Fjoh_2419 8-amino-7-oxononanoate synthase in Flavobacterium johnsoniae

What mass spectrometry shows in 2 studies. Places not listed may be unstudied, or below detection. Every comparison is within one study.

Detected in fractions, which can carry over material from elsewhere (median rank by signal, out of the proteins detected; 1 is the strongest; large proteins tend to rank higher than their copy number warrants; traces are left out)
  cultured cells, soluble fraction; #100 of 2400 (1 study)
  cultured cells, culture medium; #190 of 1200 (1 study)
  cultured cells, membranes; #420 of 1600 (1 study)